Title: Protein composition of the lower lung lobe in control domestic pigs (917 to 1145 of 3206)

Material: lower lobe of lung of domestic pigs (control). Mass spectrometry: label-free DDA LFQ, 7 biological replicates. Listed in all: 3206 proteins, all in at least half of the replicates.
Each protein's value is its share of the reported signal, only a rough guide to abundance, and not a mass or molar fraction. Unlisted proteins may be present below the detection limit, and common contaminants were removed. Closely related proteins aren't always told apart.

rank,symbol,protein_name,share (ppm),detected_in
917,ETHE1,"persulfide dioxygenase ETHE1, mitochondrial",99,7/7
918,LSP1,lymphocyte-specific protein 1 isoform X3,98,7/7
919,COPS4,COP9 signalosome complex subunit 4,98,7/7
920,SNX6,sorting nexin-6,98,7/7
921,PPID,peptidyl-prolyl cis-trans isomerase D,98,7/7
922,PDLIM2,PDZ and LIM domain protein 2,98,7/7
923,AZU1,Azurocidin,97,7/7
924,ACSF2,"acyl-CoA synthetase family member 2, mitochondrial isoform X1",97,7/7
925,CRK,adapter molecule crk isoform X1,97,7/7
926,SERPING1,plasma protease C1 inhibitor isoform X1,97,7/7
927,EEA1,early endosome antigen 1,97,7/7
928,ACSL5,long-chain-fatty-acid--CoA ligase 5,96,7/7
929,UPF1,regulator of nonsense transcripts 1 isoform X4,96,7/7
930,LONP1,"lon protease homolog, mitochondrial",96,7/7
931,EPPK1,epiplakin,96,7/7
932,OTUB1,ubiquitin thioesterase OTUB1,95,7/7
933,SMC1A,structural maintenance of chromosomes protein 1A isoform X2,95,7/7
934,SUMO2/SUMO4,Small ubiquitin-related modifier 2,95,5/7
935,PSMC1,26S protease regulatory subunit 4,95,7/7
936,OAT,"ornithine aminotransferase, mitochondrial",94,7/7
937,COPE,coatomer subunit epsilon,94,7/7
938,PSMB8,proteasome subunit beta type-8,94,7/7
939,NAPA,alpha-soluble NSF attachment protein,94,7/7
940,RPS28,Small ribosomal subunit protein eS28,94,7/7
941,GARS1,glycine--tRNA ligase,93,7/7
942,NME3,nucleoside diphosphate kinase 3 isoform 2 precursor,93,7/7
943,MAT2A,S-adenosylmethionine synthase,93,7/7
944,TAPBP,tapasin,93,7/7
945,VPS4B,vacuolar protein sorting-associated protein 4B,93,7/7
946,BUB3,mitotic checkpoint protein BUB3 isoform X2,93,7/7
947,ARPC1A,actin-related protein 2/3 complex subunit 1A isoform X1,93,7/7
948,FLOT2,flotillin-2 isoform X1,93,7/7
949,PRKAR2B,cAMP-dependent protein kinase type II-beta regulatory subunit,93,7/7
950,IFI30,Gamma-interferon-inducible-lysosomal thiol reductase,93,7/7
951,PLCD1,"1-phosphatidylinositol 4,5-bisphosphate phosphodiesterase delta-1",93,7/7
952,LOC100520923,estradiol 17-beta-dehydrogenase 11,93,7/7
953,LOC100622246,carbonyl reductase 1,92,7/7
954,PTGS1,prostaglandin G/H synthase 1,92,7/7
955,TPD52,tumor protein D52,92,7/7
956,DLAT,"dihydrolipoyllysine-residue acetyltransferase component of pyruvate dehydrogenase complex, mitochondrial precursor",92,7/7
957,ABLIM1,actin-binding LIM protein 1 isoform X16,91,7/7
958,LMAN2,vesicular integral-membrane protein VIP36 isoform X1,91,7/7
959,POR,NADPH--cytochrome P450 reductase,91,7/7
960,PSMC5,26S proteasome regulatory subunit 8,91,7/7
961,VTN,Vitronectin,91,7/7
962,FARSB,phenylalanine--tRNA ligase beta subunit isoform X1,91,7/7
963,TARS1,"threonine--tRNA ligase, cytoplasmic",91,7/7
964,STK24,serine/threonine-protein kinase 24 isoform X1,91,7/7
965,SRRT,serrate RNA effector molecule homolog,91,7/7
966,API5,apoptosis inhibitor 5 isoform X2,90,7/7
967,LOC100520680,platelet factor 4,90,7/7
968,ITGA3,integrin alpha-3,89,7/7
969,RPL5,60S ribosomal protein L5,89,7/7
970,SNU13,NHP2-like protein 1,89,7/7
971,DDX6,probable ATP-dependent RNA helicase DDX6 isoform X1,89,7/7
972,DEK,protein DEK,88,7/7
973,CFL2,Cofilin-2,88,7/7
974,SLA-2,MHC class I antigen 2 precursor,88,7/7
975,NDUFS1,"NADH-ubiquinone oxidoreductase 75 kDa subunit, mitochondrial",88,7/7
976,HEXA,beta-hexosaminidase subunit alpha precursor,88,7/7
977,COL3A1,collagen alpha-1(III) chain precursor,88,7/7
978,H1-10,histone H1x,88,7/7
979,SKP1,S-phase kinase-associated protein 1,88,7/7
980,NARS1,"asparagine--tRNA ligase, cytoplasmic isoform X2",88,7/7
981,SF3B2,splicing factor 3B subunit 2 isoform X5,88,7/7
982,DYNC1LI2,cytoplasmic dynein 1 light intermediate chain 2,88,7/7
983,PUF60,poly(U)-binding-splicing factor PUF60 isoform X10,87,7/7
984,RALA,ras-related protein Ral-A isoform X1,87,7/7
985,MX1,Interferon-induced GTP-binding protein Mx1,87,7/7
986,RBP1,retinol-binding protein 1,87,7/7
987,HNRNPUL1,heterogeneous nuclear ribonucleoprotein U-like protein 1,87,7/7
988,IST1,IST1 homolog isoform X1,87,7/7
989,PURB,transcriptional activator protein Pur-beta,87,7/7
990,S100B,protein S100-B,87,7/7
991,NDRG1,protein NDRG1,86,7/7
992,APRT,adenine phosphoribosyltransferase isoform X4,86,7/7
993,RBM39,RNA-binding protein 39 isoform X4,86,7/7
994,LIMD1,LIM domain-containing protein 1,86,7/7
995,SEC22B,vesicle-trafficking protein SEC22b,86,7/7
996,PSMD5,26S proteasome non-ATPase regulatory subunit 5,86,7/7
997,LOC100513261,14 kDa phosphohistidine phosphatase isoform X8,86,7/7
998,CLIC2,chloride intracellular channel protein 2,86,7/7
999,GPNMB,transmembrane glycoprotein NMB isoform X1,86,7/7
1000,EIF3E,eukaryotic translation initiation factor 3 subunit E,86,7/7
1001,ANP32B,acidic leucine-rich nuclear phosphoprotein 32 family member B,86,7/7
1002,ARL8B,ADP-ribosylation factor-like protein 8B,86,7/7
1003,PDCD6,programmed cell death protein 6 isoform X1,86,7/7
1004,NSF,vesicle-fusing ATPase,85,7/7
1005,ESYT2,extended synaptotagmin-2 isoform X3,85,7/7
1006,EIF3I,eukaryotic translation initiation factor 3 subunit I,85,7/7
1007,HEXB,Beta-hexosaminidase subunit beta,85,7/7
1008,PNP,purine nucleoside phosphorylase isoform X3,85,7/7
1009,ACADS,"short-chain specific acyl-CoA dehydrogenase, mitochondrial isoform X1",85,7/7
1010,COL15A1,collagen alpha-1(XV) chain,84,7/7
1011,RTRAF,UPF0568 protein C14orf166 homolog,84,7/7
1012,COX5B,"Cytochrome c oxidase subunit 5B, mitochondrial",84,7/7
1013,VAPB,Vesicle-associated membrane protein-associated protein B,84,7/7
1014,TARDBP,TAR DNA-binding protein 43,84,7/7
1015,VARS1,valine--tRNA ligase,84,7/7
1016,PRTN3,myeloblastin,84,7/7
1017,ERO1A,ERO1-like protein alpha,84,7/7
1018,LANCL1,lanC-like protein 1 isoform X2,84,7/7
1019,RRAS,ras-related protein R-Ras,84,7/7
1020,SPARC,SPARC,83,7/7
1021,AP3B1,AP-3 complex subunit beta-1,83,7/7
1022,PLEK,pleckstrin,83,7/7
1023,HUWE1,E3 ubiquitin-protein ligase HUWE1 isoform X8,83,7/7
1024,FCN2,Ficolin-2,82,7/7
1025,GNG12,guanine nucleotide-binding protein G(I)/G(S)/G(O) subunit gamma-12 isoform X1,82,7/7
1026,HIP1,huntingtin-interacting protein 1,82,7/7
1027,SCARB2,lysosome membrane protein 2 precursor,82,7/7
1028,MAP2K2,dual specificity mitogen-activated protein kinase kinase 2,82,7/7
1029,DLST,"Dihydrolipoyllysine-residue succinyltransferase component of 2-oxoglutarate dehydrogenase complex, mitochondrial",82,7/7
1030,COX6C,cytochrome c oxidase subunit 6C,82,7/7
1031,PSPC1,paraspeckle component 1 isoform X1,82,7/7
1032,SERPINB10,serpin B10,81,7/7
1033,SERBP1,plasminogen activator inhibitor 1 RNA-binding protein isoform X1,80,7/7
1034,RPS14,40S ribosomal protein S14,80,7/7
1035,LARS1,"leucine--tRNA ligase, cytoplasmic",80,7/7
1036,GCN1,eIF-2-alpha kinase activator GCN1,80,7/7
1037,PSMD4,26S proteasome non-ATPase regulatory subunit 4,80,7/7
1038,PAFAH1B2,platelet-activating factor acetylhydrolase IB subunit beta,80,7/7
1039,TXNRD1,"thioredoxin reductase 1, cytoplasmic",80,7/7
1040,THOP1,Thimet oligopeptidase,80,7/7
1041,SAR1A,Small COPII coat GTPase SAR1A,79,7/7
1042,ALDOC,fructose-bisphosphate aldolase C isoform X1,79,7/7
1043,RPS6KA3,ribosomal protein S6 kinase alpha-3 isoform X1,79,7/7
1044,ADK,adenosine kinase isoform X1,79,7/7
1045,ARHGEF17,rho guanine nucleotide exchange factor 17,79,7/7
1046,EML4,echinoderm microtubule-associated protein-like 4 isoform X4,78,7/7
1047,TRA2B,transformer-2 protein homolog beta isoform X2,78,7/7
1048,CD109,CD109 antigen isoform X1,78,7/7
1049,PPP2R2A,Serine/threonine-protein phosphatase 2A 55 kDa regulatory subunit B alpha isoform,78,7/7
1050,FIS1,mitochondrial fission 1 protein,78,7/7
1051,PPP1R7,protein phosphatase 1 regulatory subunit 7,78,7/7
1052,NSFL1C,NSFL1 cofactor p47 isoform X1,78,7/7
1053,ITGAL,integrin alpha-L precursor,78,7/7
1054,UPP1,uridine phosphorylase 1,78,7/7
1055,FKBP3,peptidyl-prolyl cis-trans isomerase FKBP3,78,7/7
1056,LMAN1,protein ERGIC-53,77,7/7
1057,EMD,emerin isoform X2,77,7/7
1058,EIF3L,eukaryotic translation initiation factor 3 subunit L isoform X1,77,7/7
1059,HSD17B4,peroxisomal multifunctional enzyme type 2,77,7/7
1060,MYO6,unconventional myosin-VI isoform X9,77,7/7
1061,CD93,complement component C1q receptor isoform X1,77,7/7
1062,SH3GLB1,endophilin-B1,77,7/7
1063,PSMD12,26S proteasome non-ATPase regulatory subunit 12,77,7/7
1064,SBDS,ribosome maturation protein SBDS,77,7/7
1065,ESAM,endothelial cell-selective adhesion molecule,77,7/7
1066,AFDN,afadin isoform X5,77,7/7
1067,ACY1,Aminoacylase-1,76,7/7
1068,RPS9,40S ribosomal protein S9,76,7/7
1069,NPL,N-acetylneuraminate lyase,76,7/7
1070,TTLL12,tubulin--tyrosine ligase-like protein 12,76,7/7
1071,PPM1F,protein phosphatase 1F isoform X1,76,7/7
1072,FHOD1,FH1/FH2 domain-containing protein 1 isoform X4,76,7/7
1073,SUSD2,sushi domain-containing protein 2 isoform X2,76,7/7
1074,CYCS,Cytochrome c,75,7/7
1075,TST,thiosulfate sulfurtransferase isoform X2,75,7/7
1076,ARMC10,armadillo repeat-containing protein 10,75,7/7
1077,APOC3,Apolipoprotein C-III,75,7/7
1078,SNX3,sorting nexin-3 isoform X1,75,7/7
1079,ABI1,abl interactor 1 isoform X13,75,7/7
1080,STRAP,serine-threonine kinase receptor-associated protein,75,7/7
1081,DNPEP,aspartyl aminopeptidase,75,7/7
1082,SUGT1,protein SGT1 homolog,75,7/7
1083,GPLD1,phosphatidylinositol-glycan-specific phospholipase D isoform X1,75,7/7
1084,THRAP3,thyroid hormone receptor-associated protein 3,75,7/7
1085,LOC110255360,interferon-induced very large GTPase 1-like,74,7/7
1086,SNX12,sorting nexin-12,74,7/7
1087,LOC100511376,E3 SUMO-protein ligase RanBP2 isoform X5,74,7/7
1088,ISOC1,isochorismatase domain-containing protein 1,74,7/7
1089,XPNPEP1,xaa-Pro aminopeptidase 1 isoform X3,74,7/7
1090,HEBP1,Heme-binding protein 1,74,7/7
1091,RAB18,ras-related protein Rab-18 isoform X1,74,7/7
1092,LYPLA1,acyl-protein thioesterase 1,73,7/7
1093,CTSZ,cathepsin Z precursor,73,7/7
1094,CSK,c-src tyrosine kinase,73,7/7
1095,ACOT9,"acyl-coenzyme A thioesterase 9, mitochondrial isoform X3",73,7/7
1096,STXBP1,syntaxin-binding protein 1 isoform X2,73,7/7
1097,LGMN,legumain,73,7/7
1098,RBM8A,RNA-binding protein 8A isoform X2,72,7/7
1099,PSMD14,26S proteasome non-ATPase regulatory subunit 14,72,7/7
1100,OLFML1,olfactomedin-like protein 1,72,7/7
1101,CPNE1,copine-1,72,7/7
1102,APEH,Acylamino-acid-releasing enzyme,72,7/7
1103,CMAS,N-acylneuraminate cytidylyltransferase,72,7/7
1104,VPS26A,vacuolar protein sorting-associated protein 26A isoform X3,72,7/7
1105,AIF1,allograft inflammatory factor 1,72,7/7
1106,PML,protein PML,72,7/7
1107,ALDH6A1,"methylmalonate-semialdehyde dehydrogenase , mitochondrial isoform X1",72,7/7
1108,SLC9A3R1,Na(+)/H(+) exchange regulatory cofactor NHE-RF1,72,7/7
1109,ATP5PF,"ATP synthase-coupling factor 6, mitochondrial",71,7/7
1110,CAV2,Caveolin-2,71,7/7
1111,LIMA1,LIM domain and actin-binding protein 1,71,7/7
1112,AMBP,protein AMBP precursor,71,7/7
1113,NUCB1,nucleobindin-1 precursor,71,7/7
1114,UBE2I,SUMO-conjugating enzyme UBC9 isoform X2,71,7/7
1115,BST1,ADP-ribosyl cyclase/cyclic ADP-ribose hydrolase 2,71,7/7
1116,TRIM21,E3 ubiquitin-protein ligase TRIM21 isoform X1,71,6/7
1117,EIF3F,eukaryotic translation initiation factor 3 subunit F,71,7/7
1118,KPNA4,importin subunit alpha-3 isoform X2,70,7/7
1119,GTF2I,general transcription factor II-I isoform X6,70,7/7
1120,ELMO1,engulfment and cell motility protein 1 isoform X1,70,7/7
1121,CD81,CD81 antigen,70,7/7
1122,SNRNP70,U1 small nuclear ribonucleoprotein 70 kDa,70,7/7
1123,PSMD7,26S proteasome non-ATPase regulatory subunit 7,70,7/7
1124,HARS1,"histidine--tRNA ligase, cytoplasmic isoform X2",70,7/7
1125,ICAM1,intercellular adhesion molecule 1 precursor,70,7/7
1126,LOC100154081,protein NipSnap homolog 3A,69,7/7
1127,SLC25A6,ADP/ATP translocase 3,69,7/7
1128,S100A13,protein S100-A13 isoform X2,69,7/7
1129,SFXN3,sideroflexin-3,69,7/7
1130,LOC102162486,putative RNA-binding protein Luc7-like 2 isoform X8,69,7/7
1131,PSMD6,26S proteasome non-ATPase regulatory subunit 6,69,7/7
1132,CLINT1,clathrin interactor 1 isoform X1,69,7/7
1133,NHLRC2,NHL repeat-containing protein 2,69,7/7
1134,HSPH1,heat shock protein 105 kDa,68,7/7
1135,SARNP,SAP domain-containing ribonucleoprotein,68,7/7
1136,CDH13,cadherin-13 precursor,68,7/7
1137,COL5A2,collagen alpha-2(V) chain isoform X1,68,7/7
1138,IMPA1,Inositol monophosphatase 1,68,7/7
1139,NUDT21,cleavage and polyadenylation specificity factor subunit 5,68,7/7
1140,TMPO,thymopoietin,68,7/7
1141,PGLYRP1,peptidoglycan recognition protein 1 precursor,68,7/7
1142,LAMB3,laminin subunit beta-3,68,7/7
1143,HSD17B14,17-beta-hydroxysteroid dehydrogenase 14,68,7/7
1144,UBQLN1,ubiquilin-1 isoform X1,68,7/7
1145,GLRX3,glutaredoxin-3,68,7/7